Title: adpgk2 ADP-dependent glucokinase in Danio rerio [E7F6M4]

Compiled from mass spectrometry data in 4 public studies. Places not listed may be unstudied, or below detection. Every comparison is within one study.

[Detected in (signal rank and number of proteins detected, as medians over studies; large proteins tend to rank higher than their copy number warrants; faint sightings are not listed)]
larval trunk [#1200 of 6800 (1 study)]
embryo [#1700 of 7700 (1 study)]
liver [#2800 of 5200 (1 study)]
PAC2 cells [#3500 of 6400 (1 study)]

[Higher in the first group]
day 28 (late stationary phase) vs day 4 (early exponential phase), in zebrafish PAC2 embryonic cell line cultured cells: 1.9-fold (n=3)
day 18 (early stationary phase) vs day 7 (mid-exponential phase), in zebrafish PAC2 embryonic cell line cultured cells: 1.8-fold (n=3)